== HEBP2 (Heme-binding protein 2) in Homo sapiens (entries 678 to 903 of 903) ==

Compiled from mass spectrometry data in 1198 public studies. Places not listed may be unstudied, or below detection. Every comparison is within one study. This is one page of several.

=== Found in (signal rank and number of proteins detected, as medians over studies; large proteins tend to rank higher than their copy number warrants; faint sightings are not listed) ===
iPSC-derived myoblasts: no. 3900 of 5700 (1 study)
Ewing sarcoma xenograft tumors (Homo sapiens with Mus musculus): no. 3900 of 5600 (1 study)
osteoblasts: no. 4400 of 7100 (1 study)
JJN-3 cells: no. 4900 of 8400 (1 study)
osteosarcoma cells: no. 4600 of 7100 (1 study)
CD8+ CAR-T cells: no. 4500 of 6400 (1 study)
HMC3 cells: no. 5000 of 8100 (2 studies, 4700 to 5400)
Flp-In T-REx 293 cells: no. 5200 of 8300 (1 study)
MD55A3 cells: no. 5100 of 7700 (1 study)
renal proximal tubular epithelial cells: no. 5100 of 7500 (1 study)
MEL202 R625G-DEG cells: no. 5400 of 7900 (1 study)
renal proximal tubular epithelial cells (Homo sapiens with BK polyomavirus): no. 5200 of 7500 (1 study)
SU.86.86 cells: no. 5400 of 7900 (1 study)
SK-MEL-2 cells: no. 5500 of 8000 (1 study)

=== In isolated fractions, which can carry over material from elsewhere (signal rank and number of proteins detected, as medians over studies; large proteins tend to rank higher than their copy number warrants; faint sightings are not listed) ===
SW480 cells, culture medium: no. 190 of 5100 (1 study)
IMR-90 cells, soluble fraction: no. 230 of 7100 (1 study)
seminal plasma, extracellular vesicles: no. 150 of 2200 (1 study)
LS1034 cells, culture medium: no. 280 of 5700 (1 study)
blood, depleted of abundant proteins: no. 220 of 1100 (1 study)
PANC-1 cells, culture medium: no. 380 of 2800 (1 study)
MHCC97L cells, culture medium: no. 250 of 1100 (1 study)
HEK293F cells, cytosol: no. 410 of 2900 (1 study)
neutrophils, cytosol: no. 310 of 1500 (1 study)
BxPC-3 cells, culture medium: no. 420 of 2600 (1 study)
nasal epithelial cells, mucus: no. 540 of 4000 (1 study)
MCF10A cells, extracellular vesicles: no. 340 of 1300 (2 studies, 170 to 510)
myotubes, culture medium: no. 490 of 2500 (1 study)
bronchial epithelial cells, mucus: no. 620 of 4000 (1 study)
THP-1 cells, culture medium: no. 450 of 2000 (1 study)
HEK293T cells, extracellular vesicles: no. 670 of 4200 (1 study)
retina, lysis buffer extract: no. 720 of 4400 (1 study)
aorta, whole extract: no. 480 of 2000 (1 study)
colorectal cancer cell lines, culture medium: no. 710 of 4100 (1 study)
HEK293 cells, culture medium: no. 560 of 2500 (1 study)
fibroblasts, cytosol: no. 900 of 6100 (1 study)
3D bone model, culture medium: no. 550 of 2300 (1 study)
pancreatic ductal adenocarcinoma cells, secretome: no. 650 of 3100 (1 study)
fibroblasts, cytosol (Homo sapiens with Murine respirovirus): no. 910 of 5900 (1 study)
cancer-associated fibroblasts, culture medium: no. 820 of 4100 (1 study)
lung cancer cell lines, culture medium: no. 840 of 4100 (1 study)
engineered vascular tissue, soluble extract: no. 1200 of 8100 (1 study)
pancreatic cancer cell lines, culture medium: no. 870 of 4100 (1 study)
amniotic fluid, extracellular vesicles: no. 750 of 2600 (2 studies, 540 to 950)
MDA-MB-231 cells, cytosol: no. 1000 of 4200 (1 study)
hippocampus, lysis buffer extract: no. 1000 of 4300 (1 study)
HEK293F cells, cytoplasm: no. 1300 of 5700 (1 study)
retina, RIPA buffer extract: no. 1100 of 4600 (1 study)
HEK293 cells, soluble fraction: no. 1200 of 4300 (1 study)
angular gyrus, sarkosyl-insoluble fraction: no. 1200 of 4000 (1 study)
foreskin fibroblasts, cytoplasm: no. 1700 of 5900 (1 study)
A549 cells, late endosomes (Homo sapiens with Influenza A virus): no. 2100 of 7200 (1 study)

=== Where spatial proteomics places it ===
cytosol: U2OS cells, Flp-In 293 cells, HEK293 cells, iNeurons, A549 cells

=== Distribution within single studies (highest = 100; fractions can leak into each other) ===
prostate cancer cell lines 100, haematopoietic and lymphoid cancer cell lines 55, large intestine cancer cell lines 49, breast cancer cell lines 40, down to bone cancer cell lines 16
SK-BR-3 cells 100, MCF7 cells 80, HCC70 cells 78, HCC1954 cells 75, down to BT-549 cells 39
HCC1419 cells 100, MCF7 cells 63, T47D cells 52, HCC1143 cells 51, down to MDA-MB-157 cells 35
HCC1599 cells 100, SUM185PE cells 89, MDA-MB-468 cells 76, HCC1937 cells 68, down to HCC2157 cells 42
hepatocytes 100, Kupffer cells 32, liver sinusoidal endothelial cells 29, hepatic stellate cells 9
foreskin fibroblasts 100, induced pluripotent stem cells 43, embryoid bodies 36
HT-29 cells 100, induced pluripotent stem cells 27, RKO cells 27
foreskin fibroblasts 100, embryoid bodies 61, embryonic stem cells 55
foreskin fibroblasts 100, embryoid bodies 87, embryonic stem cells 55
SIG-M5 cells 100, OCI-AML2 cells 90, EOL-1 cells 86, PL-21 cells 75, down to KG-1a cells 8
SK-MEL-1 cells 100, RPMI-7951 cells 71, G-361 cells 69, SH-4 cells 38, down to SK-MEL-3 cells 23
CCRF-HSB-2 cells 100, TANOUE cells 85, KARPAS-45 cells 84, PF-382 cells 79, down to COG-LL-332h cells 17
TT cells 100, COR-L24 cells 72, SU.86.86 cells 12, KYSE-270 cells 5
HEK293T cells 100, Jurkat cells 84, CAL-33 cells 84, SK-N-AS cells 10
white adipose tissue 100, adipocytes 100, stromal vascular fraction 21
RPE1 cells 100, U2OS cells 78, HEK293T cells 73, HCT116 cells 38
SNU-387 cells 100, SNU-182 cells 39, Huh7 cells 26, HuH-1 cells 19, down to HuH-6 cells 6
MCF7 cells 100, NCI-H2030 cells 95, K562 cells 90, A431 cells 68, down to SK-MEL-2 cells 8
SW1990 cells 100, HPAC cells 73, PANC-1 cells 70, Panc 10.05 cells 58, down to AsPC-1 cells 38
SNU-387 cells 100, SNU-182 cells 39, Huh7 cells 26, HuH-1 cells 20, down to Huh-6 cells 6
NCI-H1437 cells culture medium 100, NCI-H1975 cells culture medium 65, NCI-H23 cells culture medium 23
SK-OV-3 cells 100, OVSAHO cells 65, IGROV1 cells 48, JHOC-5 cells 42, down to A2780 cells 5
fractions of neural stem cells: cytosol 100, whole 83, nucleus 23
BT-549 cells 100, MCF10A cells 74, MDA-MB-231 cells 49

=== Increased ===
human 22Rv1 prostate cancer cells | PeS-9 (4 µM, 48 h) vs DMSO vehicle | quantified only in PeS-9 48 h (n=3)
human 22Rv1 prostate cancer cells vs human RWPE-1 benign prostate epithelial cells | 22Rv1 prostate cancer cells vs benign RWPE-1 cells, both in MEM | 3.9× (n=3)
human A1847 ovarian cancer cells | dBET6-resistant vs parental | 1.6× (n=4)
human Calu-3 cells | SARS-CoV-2 infection (24 h) vs mock | 1.6× (n=3)
10-week cortical organoids differentiated from human induced pluripotent stem cells vs human induced pluripotent stem cells (UCLiOO017-A-1 line) | cortical organoids (IDMA medium) vs undifferentiated iPSCs | 2.3× (n=3)
cultured human cells (FamC set) | Torin vs DMSO | 1.4× (n=4)
adipocytes differentiated in culture from stromal vascular fraction cells of human subcutaneous adipose tissue | rosiglitazone vs solvent control | 1.7× (n=7)
embryoid bodies differentiated from human HS980 embryonic stem cells vs human HS980 embryonic stem cells | embryoid body differentiation vs undifferentiated stem cells | 1.5× (n=3)
immature hepatocytes (day 16 of differentiation) derived from human embryonic stem cells | HNF4A DNA-binding domain deletion vs wild type, at day 16 | 1.5× (n=4)
human HL-60 acute myeloid leukemia cells | venetoclax-azacitidine resistant subline vs parental | 1.8× (n=4)
human HL-60 cells | ATRA (10 µM, 72 h) vs no ATRA, wild type | 2× (n=2)
NP-40-insoluble fraction of human IMR90 lung fibroblasts | replicative senescent vs proliferative, both ATP-supplemented | 1.7× (n=4)
proliferative early-passage human IMR90 lung fibroblasts | Inflachromene (5 days) vs untreated | 1.7× (n=3)
H9 human embryonic stem cells differentiating into induced neurons by NGN2 induction | day 4 vs day 0 of neuronal differentiation | 1.5× (n=2)
H9 human embryonic stem cells differentiating into induced neurons by NGN2 induction | day 6 vs day 0 of neuronal differentiation | 1.4× (n=2)
H9 human embryonic stem cells differentiating into induced neurons by NGN2 induction | day 8 vs day 0 of neuronal differentiation | 1.7× (n=2)
H9 human embryonic stem cells differentiating into induced neurons by NGN2 induction | day 10 vs day 0 of neuronal differentiation | 1.8× (n=2)
H9 human embryonic stem cells differentiating into induced neurons by NGN2 induction | day 12 vs day 0 of neuronal differentiation | 1.7× (n=2)
human iPSC-derived NGN2-induced glial-free excitatory neurons (igNeurons) differentiated from iPSCs | 9 days of differentiation vs undifferentiated iPSCs | 3.6× (n=3)
human iPSC-derived NGN2-induced glial-free excitatory neurons (igNeurons) differentiated from iPSCs | day 40 neurons vs undifferentiated iPSCs | 5.3× (n=3)
human iPSC-derived cells carrying doxycycline-inducible NGN2, cultured feeder-free | day 7 of neuronal induction vs undifferentiated iPSCs | 1.5× (n=3)
human iPSC-derived endothelial cells vs human induced pluripotent stem cells | iPSC-derived endothelial cells (day 21) vs undifferentiated iPSCs | 2.2× (n=3)
human induced pluripotent stem cells differentiated into keratinocytes in culture | day 17 of differentiation vs day 0 | 3.2× (n=5)
human KOLF2.1J iPSCs differentiated into neurons in culture | day 14 of neuronal differentiation vs undifferentiated iPSCs | 2× (n=5)
human Ff-I01 iPSCs differentiated into hepatocyte-like cells in 2D culture | day 4 of differentiation vs day 0 iPSCs | 1.6× (n=2)
human jejunal enteroids derived from adult stem cells | apical-out suspension culture vs Matrigel culture, both in differentiation medium for 6 days | 2.3× (n=4)
human JMSU1 bladder cancer cells | erdafitinib-resistant vs parental | 1.6× (n=3)
human K029A melanoma cells | pitavastatin (24 h) vs DMSO, in BRAF-inhibitor resistant cells | 1.5× (n=3)
human LNCaP prostate cancer cells vs human RWPE-1 benign prostate epithelial cells | LNCaP prostate cancer cells vs benign RWPE-1 cells, both in MEM | 2.8× (n=3)
human LNCaP cells grown in charcoal-stripped serum medium | 10 nM R1881 vs ethanol vehicle | 1.7× (n=3)
human MCF7 breast cancer cells | long-term estrogen-deprived (LTED) vs parental, both serum-starved and unstimulated | 2× (n=3)
human MCF7 breast cancer cells | tamoxifen-resistant (TAMR) vs parental, both serum-starved and unstimulated | 2× (n=3)
human MCF7 breast cancer cells | long-term estrogen-deprived (LTED) cells in their own estrogen-free medium vs parental cells in normal medium | 1.6× (n=3)
human MCF7 breast cancer cells | tamoxifen-resistant (TAMR) cells with 4-hydroxytamoxifen vs parental cells in normal medium | 1.6× (n=3)
human MDA-MB-231 breast cancer cells | palbociclib (7 days) vs DMSO, in serum-containing medium | 1.4× (n=2)
human MDA-MB-231 breast cancer cells | palbociclib (7 days) vs DMSO, serum-free medium for the last 24 h | 1.4× (n=3)
serum-free culture medium of human MDA-MB-231 breast cancer cells | palbociclib (7 days) vs DMSO | 1.5× (n=3)
WHO grade I meningioma tumour tissue from patients | formalin-fixed paraffin-embedded vs fresh frozen preservation | 1.8× (n=8)
human MHH-ES-1 Ewing sarcoma cells with doxycycline-inducible EWSR1-FLI1 shRNA | doxycycline-induced EWSR1-FLI1 knockdown vs untreated | 1.6× (n=3)
human MO3.13 oligodendroglial cell line | PMA vs untreated | 2× (n=3)
extracellular vesicles secreted by human MOLM-14 acute myeloid leukemia cells | 100 nM crenolanib vs DMSO control | 1.4× (n=3)
extracellular vesicles secreted by human MOLM-14 acute myeloid leukemia cells | 10 nM crenolanib plus 50 nM HPI-1 vs DMSO control | 1.3× (n=3)
primary human myotubes differentiated in culture from skeletal muscle myoblasts in serum-free medium | day 10 vs day 1 of differentiation, without IGF1 | 1.7× (n=4)
primary human myotubes differentiated in culture from skeletal muscle myoblasts in serum-free medium | day 10 vs day 1 of differentiation, with IGF1 | 2.1× (n=4)
hSYN1::dTomato-positive cells FACS-sorted from telencephalic organoids grown from human H9 dual reporter stem cells | day 120 vs day 40 in hSYN1::dTomato+ neurons | 2.6× (n=3)
human ReNcell neural stem cells differentiated into neurons | day 3 vs day 0 of neuronal induction, 2D culture | 1.4× (n=2)
human ReNcell neural stem cells differentiated into neurons | day 8 vs day 0 of neuronal induction, 2D culture | 1.6× (n=2)
in vitro differentiated human SGBS adipocytes | 10 µM TBBPS vs DMSO (8 days) | 2.6× (n=4)
in vitro differentiated human SGBS adipocytes | 10 µM TCBPS vs DMSO (8 days) | 2.4× (n=4)
human SH-SY5Y neuroblastoma cells | differentiated vs undifferentiated, wild type | 2.8× (n=3)
human SH-SY5Y neuroblastoma cells | FT671 vs DMSO, undifferentiated | 8.5× (n=3)
human SH-SY5Y neuroblastoma cells | differentiation for 10 days vs undifferentiated, wild type | quantified only in WT differentiated 10 (n=3)
skin tape strips from adults with moderate-to-severe atopic dermatitis, abrocitinib arm | abrocitinib 4 weeks vs before treatment, lesional skin | 1.7× (n=11)
human pluripotent stem cells differentiating into cerebral organoids | 8 days vs 0 min of differentiation | 1.4× (n=4)
human SW1222 colorectal cancer cells | hypoxia vs normoxia, both at pH 7.4 | 2× (n=3)
tear fluid collected on Schirmer strips from human adults | Sjögren's syndrome dry eye vs healthy subjects | 1.7× (n=6)
post-mortem middle temporal lobe grey matter from human donors | early-onset Alzheimer's disease vs age-matched cognitively unimpaired younger controls | 2.9× (n=11)
post-mortem middle temporal lobe grey matter from human donors | late-onset Alzheimer's disease vs age-matched cognitively unimpaired older controls | 1.8× (n=31)
human U-2 OS osteosarcoma cells | CPSF6 knockdown vs non-silencing control, both at 37 °C | 1.6× (n=4)
human UM-Chor1 chordoma cells expressing Cas9 | TBXT-inhibiting DARPin D4 vs control DARPin E3_5, both with IGFBP3 knockout | 1.8× (n=3)
urine of adult people | CKD stage 5 vs healthy controls | 2.7× (n=6)
urine of adult people | CKD stage 5 vs CKD stage 1 | 3.3× (n=9)
urine of people in living kidney transplantation | recipients 4 weeks after transplantation vs donors before transplantation | 3.3× (n=23)
human WaGa Merkel cell carcinoma cells | TA shRNA knockdown vs no knockdown, both with doxycycline for 9 days | 1.9× (n=3)
human WaGa Merkel cell carcinoma cells | TA shRNA knockdown vs wild type (10 days) | 1.6× (n=3)
human WERI-RB1 retinoblastoma cells | etoposide-resistant WERI-ETOR vs parental WERI-RB1 | 1.7× (n=5)

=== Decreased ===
human 22Rv1 prostate cancer cells | long-term zinc treatment vs untreated | 3× (n=3)
migrasomes purified from human 786-O renal carcinoma cells | ITM2B knockdown vs control | 2.2× (n=3)
human A375 melanoma cells | CR-1-31-B (10 nM, 36 h) vs DMSO | 1.7× (n=4)
primary B cells isolated from human peripheral blood and cultured | EBV infection (2 days) vs uninfected | 1.6× (n=3)
primary B cells isolated from human peripheral blood and cultured | EBV infection (4 days) vs uninfected | 2.8× (n=3)
primary B cells isolated from human peripheral blood and cultured | EBV infection (7 days) vs uninfected | 3.6× (n=3)
primary B cells isolated from human peripheral blood and cultured | EBV infection (14 days) vs uninfected | 3.9× (n=3)
primary B cells isolated from human peripheral blood and cultured | EBV infection (28 days) vs uninfected | 4.2× (n=3)
primary chronic lymphocytic leukemia B cells from peripheral blood of patients, cultured ex vivo | 96 h after BCR stimulation vs before stimulation | 1.5× (n=6)
cultured human cells | FBL knockdown vs scrambled control, 96 h | 1.3× (n=3)
human neocortex-derived neuroepithelial stem cell cultures | 30 days of differentiation vs undifferentiated stem cells | 2.7× (n=3)
human neocortex-derived neuroepithelial stem cell cultures | 60 days of differentiation vs undifferentiated stem cells | 3.8× (n=3)
human neocortex-derived neuroepithelial stem cell cultures | 90 days of differentiation vs undifferentiated stem cells | 2.8× (n=3)
human neocortex-derived neuroepithelial stem cell cultures | 120 days of differentiation vs undifferentiated stem cells | 2.3× (n=2)
pan-cytokeratin-positive keratinocytes laser-microdissected from FFPE skin biopsies of people | DRESS vs healthy skin | 1.5× (n=5)
esophageal biopsies from humans | Barrett's esophagus vs normal esophagus | 3.1× (n=5)
human HEK293 cells | formalin fixation vs fresh-frozen, 120 min heat incubation | 9.5× (n=4)
human HEK293T cells | MG132 vs DMSO in complete medium | 1.9× (n=4)
human HEK293T cells | MG132 vs DMSO in cysteine-free medium | 2.2× (n=4)
human HFF-1 foreskin fibroblasts | HCMV infection (72 h) vs mock, in ZAP knockout cells | 1.6× (n=4)
human HFFF-TERT fibroblasts | MG132 (from 2 h after infection) vs no MG132, in vaccinia virus infection at 12 h | 1.4× (n=3)
human HMC3 microglial cells | Torin2 (24 h) vs DMSO | 1.8× (n=3)
day-12 induced neurons derived from human H9 embryonic stem cells | FAM134A/B/C, TEX264 and CCPG1 quintuple knockout vs wild type | 1.3× (n=3)
day-12 induced neurons derived from human H9 embryonic stem cells | ATG12 knockout vs wild type | 1.8× (n=3)
day-12 induced neurons derived from human H9 embryonic stem cells | Torin vs untreated, in quintuple ER-phagy receptor knockout | 1.4× (n=3)
human induced pluripotent stem cells 201B7 vs human dermal fibroblasts HDF1388 in culture | iPSC 201B7 vs parental dermal fibroblasts | 2.2× (n=3)
infrarenal abdominal aorta tissue from human adults | aneurysm tissue without thrombus vs control aorta | 3.5× (n=5)
human induced pluripotent stem cells differentiated into keratinocytes in culture | passage 0 vs day 17 of differentiation | 3.2× (n=5)
human Ff-I01 iPSCs differentiated into hepatocyte-like cells in 2D culture | day 17 of differentiation vs day 0 iPSCs | 1.5× (n=2)
human K029A melanoma cells | chronic BRAF-inhibitor resistant vs parental, both DMSO-treated | 2.2× (n=3)
human K562 chronic myeloid leukemia cells and their imatinib-resistant derivative ImR | imatinib-resistant ImR vs parental K562, both drug-free | 1.4× (n=4)
liver tissue from patients with hepatocellular carcinoma | hepatocellular carcinoma tumor vs adjacent non-tumor tissue | 1.7× (n=124)
formalin-fixed paraffin-embedded liver tissue from patients with hepatocellular carcinoma | lymphocyte-rich hepatocellular carcinoma vs adjacent normal tissue | 1.6× (n=13)
human LNCaP prostate cancer cells grown as 3D organoids in matrix | bicalutamide-resistant vs parental | 1.6× (n=4)
monocyte-derived myeloid cells from healthy human blood donors vs monocytes from healthy human blood donors | M1 macrophages vs monocytes | 3.2× (n=3)
monocyte-derived myeloid cells from healthy human blood donors vs monocytes from healthy human blood donors | M2 macrophages vs monocytes | 2.7× (n=3)
monocyte-derived myeloid cells from healthy human blood donors | CAF-induced MDSC vs immature dendritic cells | 2× (n=3)
human PaTu-8902 pancreatic cancer cells | 500 nM brequinar (7 days) vs DMSO | 1.5× (n=3)
human PC3 prostate cancer cells vs human RWPE-1 benign prostate epithelial cells | PC3 prostate cancer cells vs benign RWPE-1 cells, both in MEM | 1.5× (n=3)
human POE Ewing sarcoma cells with doxycycline-inducible EWSR1-FLI1 shRNA | doxycycline-induced EWSR1-FLI1 knockdown vs untreated | 1.7× (n=3)
human ReNcell neural stem cells differentiated into neurons | day 18 vs day 0 of neuronal induction, 3D culture | 1.6× (n=2)
human SH-SY5Y neuroblastoma cells | retinoic acid in 10% FBS for 6 days vs undifferentiated | 2.5× (n=3)
full-thickness skin biopsies from leg wounds of healthy older adults | 2 days after wounding vs 1 day after wounding | 1.6× (n=14)
full-thickness skin biopsies from leg wounds of healthy older adults | 7 days after wounding vs 1 day after wounding | 1.9× (n=14)
human SUM159 breast cancer cells | MZ1-resistant vs parental | 1.7× (n=4)
PMA-differentiated human THP-1 macrophages vs human THP-1 cells | PMA-differentiated M0 macrophages vs undifferentiated THP-1 monocytes | 3.6× (n=3)
culture supernatant of human U937 cells | TNF plus Smac mimetic plus IDN-6556 (7 h) vs untreated | 1.9× (n=4)

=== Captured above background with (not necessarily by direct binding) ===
acyl-biotin exchange streptavidin pull-downs from human HEK293 cells | hydroxylamine-treated (S-palmitoylated protein enrichment) vs no hydroxylamine control | quantified only in hydroxylamine (n=4)

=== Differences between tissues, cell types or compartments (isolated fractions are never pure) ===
Homo sapiens A549 cells | late vs early endosomes, infected without amphotericin B | 2.1× higher (n=3)
Homo sapiens | primary adipocytes vs stromal vascular fraction | 4.7× higher (n=7)
guanidine-HCl extracts of thoracic aortic aneurysm tissue from patients | anion exchange late peak vs protein extract | 14× lower (n=4)
guanidine-HCl extracts of thoracic aortic aneurysm tissue from patients | anion exchange early peak vs protein extract | 2.4× lower (n=3)
archival FFPE triple-negative breast cancer tissue, laser-microdissected cellular neighborhoods | immune-enriched vs tumor-enriched cellular neighborhood | 1.9× higher (n=4)
Homo sapiens CD4+ T cells | nucleus vs cytosol, resting cells | 4.4× lower (n=3)
Homo sapiens CD4+ T cells | membrane/organelle fraction vs cytosol, resting cells | 3.7× lower (n=3)
cortical brain tissue of healthy adult humans | isolated cerebral vessels vs bulk cortical tissue | 2.3× lower (n=4)
conditioned medium of human DiFi colorectal cancer cells | supermeres vs extracellular vesicle pellet, 2D culture | quantified only in Supermere 2D (n=3)
Homo sapiens | fibroblasts vs iPSCs | 2.3× higher (n=3)
Homo sapiens | foreskin fibroblasts vs H9 embryonic stem cells | 1.8× higher (n=3)
Homo sapiens | foreskin fibroblasts vs HS980 embryonic stem cells | 1.8× higher (n=3)
Homo sapiens foreskin fibroblasts | nuclear vs cytoplasmic fraction, mock-infected | 15× lower (n=3)
Homo sapiens HEK293F cells | nuclear fraction vs cytoplasmic fraction | quantified only in cytoplasm input (n=4)
Homo sapiens | hepatic stellate cells vs hepatocytes | 10× lower (n=3)
Homo sapiens | HT-29 cells vs iPSCs | 3.7× higher (n=3)
Homo sapiens | HUVECs vs iPSCs | 3.8× higher (n=3)
Homo sapiens | hiPS cells vs HEK293 cells, both carrying inducible KRAB-dCas9 | 1.9× lower (n=3)
Homo sapiens | KURAMOCHI vs OVSAHO cells | 2.3× lower (n=6)
Homo sapiens | monocytes vs CD8+ T cells | 2.7× higher (n=4)
human neural stem cells | nucleus vs whole cell input | 3.2× lower (n=4)
human neural stem cells | nucleus vs cytosol | 4× lower (n=4)
Homo sapiens | hSYN1::dTomato+ neurons vs SOX2::EGFP+ progenitors at day 60 | 1.4× higher (n=3)
Homo sapiens | hSYN1::dTomato+ neurons vs SOX2::EGFP+ progenitors at day 90 | 1.8× higher (n=3)
Homo sapiens | hSYN1::dTomato+ neurons vs SOX2::EGFP+ progenitors at day 120 | 2.2× higher (n=3)
Homo sapiens | PC3 vs 22RV1 cells, both vehicle controls in full medium | 9.2× lower (n=2)
Homo sapiens | skull vs pelvis | 1.6× higher (n=15)
Homo sapiens | type 2 vs type 1 fibres, before training | 2.2× lower (n=4)
Homo sapiens | whole adipose tissue vs stromal vascular fraction | 4.2× higher (n=7)

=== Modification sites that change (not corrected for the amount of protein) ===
S141 phosphorylation (Q9Y5Z4): human cardiac myocytes (HCM) in culture | 10% serum (10 min) vs untreated | 2.1× higher (n=4)
S181 phosphorylation (Q9Y5Z4): human liver cancer cells | PIM3 overexpression vs control | 1.8× higher (n=3)
S181 phosphorylation (Q9Y5Z4): human RPE-1 retinal pigment epithelial cells | DYRK1A(WT)-SFB overexpression vs parental | 2.4× lower (n=4)
S181 phosphorylation (Q9Y5Z4): human RPE-1 retinal pigment epithelial cells | kinase-dead DYRK1A(K188R)-SFB vs wild-type DYRK1A-SFB overexpression | 2× higher (n=4)
S181 phosphorylation (Q9Y5Z4): human SW837 colorectal cancer cells | MRTX1257 (24 h) vs DMSO | 1.5× lower (n=4)
S71 phosphorylation (Q9Y5Z4): human MIA PaCa-2 cells | 10% serum (10 min) vs untreated | 10× higher (n=4)
T22 phosphorylation (Q9Y5Z4): human retinal pigment epithelial cells | USP7 inhibitor (4 h) vs untreated | 1.3× higher (n=2)